# Aedes aegypti 5574529 – Peptidase M20 dimerisation domain-containing protein [Q16QR1]

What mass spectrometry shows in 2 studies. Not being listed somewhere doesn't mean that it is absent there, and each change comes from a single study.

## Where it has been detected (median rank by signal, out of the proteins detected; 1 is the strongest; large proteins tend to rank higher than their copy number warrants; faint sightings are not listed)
- larva: rank 210 of 860 (1 study)
- testis (Aedes aegypti with Wolbachia pipientis): rank 560 of 2400 (1 study)

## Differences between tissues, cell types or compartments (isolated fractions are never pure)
- early embryo vs testis, in Aedes aegypti: quantified only in testis (n=3)